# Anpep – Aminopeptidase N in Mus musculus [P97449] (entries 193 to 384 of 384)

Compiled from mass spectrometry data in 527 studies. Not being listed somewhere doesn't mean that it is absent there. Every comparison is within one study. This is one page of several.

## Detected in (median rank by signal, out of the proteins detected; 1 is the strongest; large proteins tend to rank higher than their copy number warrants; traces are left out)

• hippocampal neurons	rank 5100 of 8000 (1 study)
• blood progenitor cells	rank 5300 of 8300 (1 study)

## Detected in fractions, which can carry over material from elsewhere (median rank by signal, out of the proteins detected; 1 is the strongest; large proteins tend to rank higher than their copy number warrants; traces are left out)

• intestine, integral membranes	rank 3 of 1900 (1 study)
• kidney, integral membranes	rank 8 of 1700 (1 study)
• COPI vesicles	rank 5 of 560 (1 study)
• bone marrow-derived macrophages, phagosomes	rank 12 of 2100 (1 study)
• splenic dendritic cells, plasma membrane	rank 10 of 1400 (1 study)
• feces, extracellular proteins (Mus musculus with microbial community)	rank 7 of 370 (1 study)
• MH-S cells, extracellular vesicles	rank 35 of 4300 (1 study)
• kidney, extracted fraction	rank 42 of 2300 (1 study)
• embryonic stem cells, cell surface	rank 31 of 1000 (1 study)
• spleen, integral membranes	rank 54 of 2200 (1 study)
• pancreas, soluble fraction	rank 100 of 4000 (1 study)
• lung, extracellular vesicles	rank 100 of 2600 (1 study)
• urinary bladder, integral membranes	rank 93 of 1800 (1 study)
• mast cells, secretome	rank 42 of 340 (1 study)
• mast cell intracellular traps, secretome	rank 49 of 440 (1 study)
• lung, integral membranes	rank 110 of 2200 (1 study)
• placenta, extracellular vesicles	rank 98 of 1200 (1 study)
• RAW264.7 cells, exosomes	rank 80 of 790 (1 study)
• RAW264.7 osteoclast-like cells, extracellular vesicles	rank 73 of 610 (1 study)
• bone marrow-derived dendritic cells, phagosomes	rank 150 of 2300 (1 study)
• tail tendon, soluble fraction	rank 160 of 2600 (1 study)
• E0771 LM2 cells, plasma membrane	rank 200 of 3300 (1 study)
• spleen macrophages, culture medium	rank 57 of 280 (1 study)
• skeletal muscle, integral membranes	rank 120 of 1100 (1 study)
• intestinal organoids, mitochondria	rank 200 of 2700 (1 study)
• bone marrow-derived macrophages, extracellular vesicles	rank 110 of 830 (1 study)
• bone marrow, membranes	rank 370 of 8900 (1 study)
• kidney tubular epithelial cells, mitochondria	rank 160 of 1400 (1 study)
• tail tendon, high salt/SDS extract	rank 150 of 1100 (1 study)
• splenic dendritic cells, intracellular compartment	rank 170 of 1500 (1 study)
• MC3T3-E1 cells, matrix vesicles	rank 180 of 1600 (1 study)
• small intestine, extracellular vesicles	rank 140 of 900 (1 study)
• prostate dorsolateral lobe, extracellular matrix	rank 170 of 1200 (1 study)
• adipocytes, extracellular vesicles	rank 210 of 1800 (1 study)
• MC3T3-E1 osteoblasts, extracellular vesicles	rank 150 of 650 (1 study)
• brain microvessels, microvascular fragments	rank 590 of 9100 (1 study)
• macrophages, ribosomes	rank 240 of 1400 (1 study)
• embryonic fibroblasts, cell surface	rank 160 of 570 (1 study)
• heart, integral membranes	rank 240 of 1100 (1 study)
• C2C12 cells, nucleus	rank 620 of 5800 (1 study)
• GT1-7 cells, mitochondria	rank 510 of 3400 (1 study)
• primary hepatocytes, insoluble fraction	rank 400 of 2200 (1 study)
• heart, membranes	rank 570 of 3800 (2 studies, 520 to 620)
• kidney, nuclear extract	rank 800 of 7200 (1 study)
• J774 macrophages, light membranes	rank 530 of 3100 (1 study)
• dental epithelium, nucleus	rank 430 of 2000 (1 study)
• RAW264.7 cells, phagosomes	rank 510 of 2800 (1 study)
• gonadal white adipocytes, culture medium	rank 830 of 6900 (1 study)
• primary hepatocytes, culture medium	rank 570 of 2900 (1 study)
• heart, mitochondria	rank 520 of 2000 (1 study)
• GT1-7 cells, light organelle pellet	rank 700 of 3500 (1 study)
• primary myoblasts, cytoplasm	rank 740 of 3800 (1 study)
• liver, cytoplasm	rank 1000 of 6600 (1 study)
• liver, membranes	rank 820 of 3500 (1 study)
• lung, nuclear extract	rank 1400 of 7400 (1 study)
• gastrocnemius muscle, soluble fraction	rank 1100 of 4300 (1 study)
• bone marrow, cytoplasm	rank 2000 of 8000 (1 study)
• C2C12 cells, cytoplasm	rank 1900 of 6900 (1 study)
• cerebral cortex, synaptoneurosomes	rank 2200 of 8600 (1 study)

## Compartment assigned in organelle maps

• plasma membrane	liver, E14TG2a cells

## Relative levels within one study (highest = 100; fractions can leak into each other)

• right atrium 100, left atrium 90, right ventricle 26, left ventricle 21
• kidney 100, skeletal muscle 34, spleen 31, cerebellum 30, down to liver 25
• kidney 100, liver 22, brain 11
• intestinal villus 100, intestinal crypt (Paneth cell-enriched) 7, intestinal smooth muscle 7
• kidney 100, lung 2, spleen 1
• tendon 100, muscle-tendon junction 11, skeletal muscle 4
• BV-2 cells 100, cultured microglia 2
• kidney 100, liver 23, brain 12
• small intestine 100, kidney 86, subcutaneous white adipose tissue 37, gonadal adipose tissue 23, down to brain 7
• paw skin 100, sciatic nerve 74, dorsal root ganglion 14, dorsal spinal cord 4

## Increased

• mouse 661W photoreceptor-derived cells | 50 uM H2O2 for 12 h vs untreated | 1.4x (n=3)
• secreted proteins in concentrated culture supernatant of mouse 9091 pancreatic cancer cells | trametinib plus nintedanib (3 days) vs untreated | 2.6x (n=3)
• secreted proteins in concentrated culture supernatant of mouse 9091 pancreatic cancer cells | trametinib plus nintedanib (7 days) vs untreated | 7.6x (n=3)
• adipocyte-derived extracellular vesicles from epididymal white adipose tissue of male C57BL/6J mice, isolated by size-exclusion chromatography | obese vs lean mice, SEC-isolated AdEVs | 1.5x (n=4)
• aorta arch of adult male Ldlr-/- mice | high-fat diet vs normal chow diet | 1.7x (n=5)
• aorta segments of adult male Apoe-/- mice | angiotensin II infusion vs saline | 3.1x (n=48)
• aorta segments of adult male Ldlr-/- mice | angiotensin II infusion vs saline | 1.8x (n=48)
• aorta of Ldlr-deficient mice | high-fat diet vs regular chow diet, 6 months | 1.9x (n=4)
• cytoplasmic fraction of bone marrow cells from INR leukemic mice co-cultured with bone marrow endothelial cells | Compound 27 Elovl1 inhibitor (5 days) vs vehicle | 3.3x (n=3)
• membrane fraction of bone marrow cells from INR leukemic mice co-cultured with bone marrow endothelial cells | Compound 27 Elovl1 inhibitor (7 days) vs vehicle | 3.6x (n=3)
• interscapular brown adipose tissue of mice | high-fat diet vs normal chow diet | 1.4x (n=4)
• brown adipose tissue of mice | Emc3 knockout vs floxed control | 1.6x (n=3)
• C2C12 mouse myotubes | sorafenib vs DMSO | 2.8x (n=3)
• carotid artery and aortic vessel segments of ApoE-/- C57BL/6J mice on a high-fat diet after tandem stenosis surgery | unstable plaque vs healthy plaque-free artery | 4.4x (n=8)
• cecum of adult female C57BL/6J mice | germ-free vs conventional microbiota | 2.4x (n=7)
• corpus callosum of mice | lysolecithin lesion at 7 dpi vs no injection | 2.2x (n=4)
• corpus callosum of mice | lysolecithin lesion at 14 dpi vs no injection | 2x (n=5)
• mouse embryonic fibroblasts and early iPSC colonies during reprogramming with Yamanaka factors | CYLD-deficient vs wild-type, day 4 of reprogramming | 2.1x (n=3)
• mouse embryonic fibroblasts and early iPSC colonies during reprogramming with Yamanaka factors | day 3 vs day 0 of reprogramming, wild-type | 3x (n=3)
• mouse embryonic fibroblasts and early iPSC colonies during reprogramming with Yamanaka factors | day 3 vs day 0 of reprogramming, CYLD-deficient | 2.2x (n=3)
• mouse embryonic stem cells (E14TG2a) differentiated towards epiblast-like cells | 72 h of epiblast-like cell induction vs untreated | 2.2x (n=4)
• mouse E14Tg2a embryonic stem cells | serum/LIF steady state vs 2iL ground state | quantified only in SL steady state (n=3)
• mouse E14Tg2a embryonic stem cells | epiblast-like stem cells (72 h) vs 2iL ground state | quantified only in EpiLSC (n=3)
• mouse E14Tg2a embryonic stem cells | 2iL to serum/LIF for 1 day vs 2iL | quantified only in SL day 1 (n=3)
• mouse E14Tg2a embryonic stem cells | 2iL to serum/LIF for 3 days vs 2iL | quantified only in SL day 3 (n=3)
• mouse E14Tg2a embryonic stem cells | 2iL to serum/LIF for 7 days vs 2iL | quantified only in SL day 7 (n=3)
• epididymal visceral white adipose tissue of mice | 8 weeks high-fat diet vs 8 weeks regular chow | 3.1x (n=5)
• epididymal visceral white adipose tissue of mice | 4 weeks high-fat diet then 4 weeks chow vs 8 weeks regular chow | 3.3x (n=5)
• faeces of mice | high-fat diet vs control diet | 3.7x (n=9)
• medium conditioned for 24 h by gonadal white adipose tissue adipocytes from high-fat-diet-fed mice | medium from Atg7 knockout adipocytes vs medium from wild type adipocytes, both on high-fat diet | 1.7x (n=4)
• heart tissue of mice | heterozygous Chchd10 mutant knock-in vs wild type | 1.5x (n=4)
• mouse HL-1 cardiomyocyte cells | hypoxia (10% O2) 48 h vs normoxia | 1.9x (n=3)
• mini-gut organoids grown from mouse Lgr5+ intestinal stem cells in Matrigel | differentiated enterocyte-like state (Wnt inhibition with IWP-2) vs crypt-like state (Wnt stimulation with CHIR99021) | 12x (n=3)
• mini-gut organoids grown in Matrigel from mouse Lgr5+ intestinal stem cells | differentiated (Wnt inhibition, IWP-2) vs crypt-like (Wnt stimulation, CHIR99021) | 12x (n=3)
• small intestinal organoids from VillinCreER T2 Cdk8 flox/flox Cdk19 knockout mice | 4-OHT-induced Cdk8 deletion (Cdk8/19 knockout) vs ethanol vehicle | 2.5x (n=3)
• J774.2 mouse macrophage cells | Mycobacterium tuberculosis infection (MOI 5, 24 h) vs uninfected | 2.1x (n=3)
• mitochondria isolated from liver of adult C3H/HeJ mice | DEN-induced tumor vs saline-treated liver | 4.2x (n=8)
• mitochondria isolated from liver of adult C3H/HeJ mice | DEN-induced tumor vs nontumor tissue of DEN-treated mice | 3.4x (n=9)
• liver of C57BL/6N-background mice | Apc/Smad4 intestinal cancer cachexia vs wild-type littermates, females | 1.5x (n=2)
• liver of C57BL/6N-background mice | Apc/Smad4 intestinal cancer cachexia vs wild-type littermates, males | 1.5x (n=2)
• liver of BALB/c nude mice | SEKI melanoma xenograft cachexia vs tumour-free controls, females | 1.5x (n=2)
• peptidisc membrane protein library from liver of mice | high-fat diet with ethanol in drinking water vs untreated | 1.6x (n=3)
• liver of mice | liver-specific Lonp1 knockout vs wild type | 1.7x (n=3)
• lungs of adult mice with doxycycline-inducible Nedd4-2 deletion in lung epithelial cells and littermate controls | Nedd4-2 conditional knockout vs control, both on vehicle food | 1.6x (n=8)
• macrophages differentiated in culture from mouse Hoxb8 progenitors with M-CSF | LPS (100 ng/ml, 24 h) vs untrained | 1.5x (n=4)
• macrophages differentiated in culture from mouse Hoxb8 progenitors with M-CSF | poly(I:C) (10 µg/ml, 24 h) vs untrained | 1.6x (n=4)
• secreted proteins from cultured mouse mast cells | DNP stimulation vs unstimulated | 3.4x (n=3)
• cultured primary mouse mast cells | IgE and IL-4 vs untreated | 2.2x (n=4)
• cultured primary mouse mast cells | IL-4 and IL-33 vs untreated | 1.7x (n=4)
• cultured primary mouse mast cells | IgE, IL-4 and IL-33 vs untreated | 1.9x (n=4)
• matrix vesicles isolated from extracellular matrix of MC3T3-E1 mouse osteoblast cultures | day 21 vs day 7 of osteogenic differentiation | 3.7x (n=3)
• mouse MH22a hepatoma cells | tirapazamine-resistant subline (kept in 5 µM tirapazamine) vs parental line | 1.9x (n=3)
• MutuDC dendritic cell line from mouse | bafilomycin A1 vs mock | 1.5x (n=3)
• prostate tissue of mice | hormone pellet (8 weeks) vs untreated | 2.7x (n=7)
• serum-free conditioned medium of mouse RAW264.7 macrophage cells | DMXAA (4 h) vs DMSO | 1.8x (n=3)
• phagosomes isolated from RAW264.7 mouse macrophages | IFN-γ activation vs resting | 5.5x (n=3)
• right ventricle of mice | Pkp2 conditional knockout vs control | 1.4x (n=5)
• small intestinal crypts of young mice | dietary restriction vs ad libitum feeding | 1.7x (n=4)
• spleen of C57BL/6J mice | 4 weeks vs 1 week of age | 2.7x (n=10)
• tear fluid of C57BL/6 mice | female vs male, in aged mice | 2.1x (n=9)
• testis of 11-month-old male mice | human aromatase overexpression (AROM+) vs wild type | 36x (n=3)

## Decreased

• blood plasma of haptoglobin-knockout mice | 5 days after Trypanosoma brucei brucei infection vs before infection, in haptoglobin-knockout mice | 1.8x (n=4)
• mouse C3H10T1/2 cells | Acly shRNA knockdown vs control | 5.8x (n=3)
• decellularized extracellular matrix of colon from mice | DSS colitis day 10 vs healthy | 3.6x (n=5)
• 46C mouse embryonic stem cells | 2i + LIF medium vs serum + LIF medium | 3.2x (n=2)
• faeces of mice | 2'-fucosyllactose supplementation vs none, both on a high-fat diet | 4.1x (n=9)
• mouse embryonic stem cell-derived gastruloids | 72 h vs 0 h | 1.5x (n=3)
• mouse embryonic stem cell-derived gastruloids | 96 h vs 0 h | 2.1x (n=3)
• mouse embryonic stem cell-derived gastruloids | 120 h vs 0 h | 2.3x (n=3)
• Hoxb8-immortalized myeloid progenitors from C57BL/6 mice differentiated into macrophages in culture | CCDC134 knockout vs control sgRen | 2x (n=4)
• paraffin-embedded ileum of female C57BL/6 mice | Schistosoma mansoni infection (7 weeks) vs uninfected | 2.2x (n=3)
• paraffin-embedded ileum of female C57BL/6 mice | 7 weeks vs 5 weeks after Schistosoma mansoni infection | 2.4x (n=3)
• immortalized mouse macrophages with CRISPR MARCKS knockout | LPS (6 h) vs untreated, in MARCKS knockout cells | 1.6x (n=3)
• intestinal epithelial cells isolated from the colon of mice | wild-type Citrobacter rodentium infection vs uninfected | 1.7x (n=2)
• extracellular vesicles from J774 mouse macrophage cultures | Coxiella burnetii infection vs uninfected | 3.2x
• kidney of adult mice | unilateral ureteral obstruction vs sham operation | 4.3x (n=5)
• Lin-negative leukemia stem cells sorted from spleens of leukemic mice | Slc6a6 (TauT) knockout vs wild type | 2.3x (n=5)
• extracellular vesicles from mouse macrophage cultures | Ba-EVs (periodontitis model) vs control EVs | 4x (n=3)
• purified monocytic myeloid-derived suppressor cells differentiated ex vivo from bone marrow of C57BL/6 mice vs ex vivo differentiated bone marrow-derived myeloid cells of C57BL/6 mice cultured in B16F0-MCSF conditioned medium | monocytic MDSC vs TAM | 5.7x (n=3)
• MutuDC dendritic cell line from mouse | CpG vs mock | 1.6x (n=3)
• tibialis anterior skeletal muscle of adult mice | p300/CBP double knockout (day 5) vs wild type | 1.4x (n=3)
• sorted male germ cells from mouse testis | zygotene vs leptotene spermatocytes | 1.8x (n=3)
• tail tendon of 18-week-old female C57BL/6J mice, high-salt and SDS extract fraction | oim/oim vs wild type, C57BL/6J background | 2x (n=3)

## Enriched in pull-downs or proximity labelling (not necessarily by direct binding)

• phagosome lumen proximity-labeling pull-downs from immortalized mouse bone marrow-derived macrophages | HRP-coated E. coli phagosome labeling vs unlabeled E. coli control | 2.5x (n=3)
• chromatin immunoprecipitates from formaldehyde-crosslinked lung of C57BL/6N mice | BMAL1 pull-down vs IgG control, ZT4 | quantified only in BMAL1 ZT4 (n=3)
• chromatin immunoprecipitates from formaldehyde-crosslinked lung of C57BL/6N mice | BMAL1 pull-down vs IgG control, ZT7 | quantified only in BMAL1 ZT7 (n=3)
• chromatin immunoprecipitates from formaldehyde-crosslinked lung of C57BL/6N mice | CLOCK pull-down vs IgG control, ZT7 | quantified only in CLOCK ZT7 (n=3)

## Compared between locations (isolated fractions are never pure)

• Mus musculus | brain capillary fraction vs whole brain lysate | 13x higher (n=4)
• Mus musculus | isolated brain endothelial cells vs full brain tissue | 3.6x higher (n=4)
• Salmonella-infected cecal mucosa of adult C57BL/6 mice, laser-capture microdissected, day 3 after infection | FnBPA5-positive vs FnBPA5-negative regions | 2.5x higher (n=4)
• Mus musculus | dorsal spinal cord vs dorsal root ganglia | 3x lower (n=6)
• laser-capture microdissected regions of mouse small intestine | crypt region (Paneth cell-enriched) vs villi | 12x lower (n=3)
• Mus musculus | kidney vs brain | 9x higher (n=2)
• Mus musculus | kidney vs brain | 7.9x higher (n=2)
• Mus musculus nuclear extract | kidney vs liver, ZT4 | 4.2x higher (n=3)
• Mus musculus nuclear extract | kidney vs liver, ZT7 | 5.2x higher (n=3)
• Mus musculus nuclear extract | kidney vs liver, ZT10 | 5.9x higher (n=3)
• Mus musculus | abscess vs cortex, 4 days post infection | 6.6x lower (n=3)
• heart tissue of mice | left atrium vs left ventricle | 4.3x higher (n=3)
• Mus musculus | Lgr5-high cells vs Lgr5-low cells | 3.1x lower (n=12)
• Mus musculus | liver vs kidney | 3.3x lower (n=4)
• Mus musculus | liver vs brain | 2x higher (n=2)
• Mus musculus | liver vs brain | 1.8x higher (n=2)
• Mus musculus | lung vs kidney | 60x lower (n=3)
• Mus musculus nuclear extract | lung vs liver, ZT7 | 1.7x higher (n=3)
• Mus musculus | sorted mast cells vs total peritoneal exudate cells | 13x higher (n=6)
• Mus musculus | pDC vs cDC1 | 27x lower (n=4)
• Mus musculus | pDC vs cDC2 | 9.8x lower (n=4)
• heart tissue of mice | right atrium vs right ventricle | 3.8x higher (n=3)
• Mus musculus | epithelial cell-enriched fraction vs whole jejunum tissue | 3.1x higher (n=9)
• soleus muscle of mice, dissected into parts | tendon vs central muscle | 25x higher (n=4)
• soleus muscle of mice, dissected into parts | tendon vs muscle-tendon junction | 8.6x higher (n=4)

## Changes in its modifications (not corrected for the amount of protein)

• T46 O-GalNAc glycosylation (P97449): submandibular gland of six-month-old male mice | Galnt3 knockout vs wild type | 5.6x higher (n=2)
• T49 O-GalNAc glycosylation (P97449): submandibular gland of six-month-old female mice | Galnt3 knockout vs wild type | 2.4x lower (n=2)
• T49 O-GalNAc glycosylation (P97449): submandibular gland of six-month-old male mice | Galnt3 knockout vs wild type | 1.8x higher (n=2)
• T57 O-GalNAc glycosylation (P97449): submandibular gland of six-month-old female mice | Galnt3 knockout vs wild type | 4.4x lower (n=2)
• T57 O-GalNAc glycosylation (P97449): submandibular gland of six-month-old male mice | Galnt3 knockout vs wild type | 2.4x lower (n=2)
• T60 O-GalNAc glycosylation (P97449): submandibular gland of six-month-old female mice | Galnt3 knockout vs wild type | 1.8x lower (n=2)
• T61 O-GalNAc glycosylation (P97449): submandibular gland of six-month-old female mice | Galnt3 knockout vs wild type | 3x lower (n=2)
• T62 O-GalNAc glycosylation (P97449): submandibular gland of six-month-old male mice | Galnt3 knockout vs wild type | 2.3x higher (n=2)